## Vitamin B12

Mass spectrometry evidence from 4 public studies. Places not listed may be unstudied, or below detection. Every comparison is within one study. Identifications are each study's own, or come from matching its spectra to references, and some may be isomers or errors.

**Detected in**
pluripotent stem cells (Homo sapiens) | 1 study
induced neurons (Homo sapiens) | 1 study
small intestinal content (Mus musculus) | 1 study
placenta (Mus musculus) | 1 study
sea ice (microbial community) | 1 study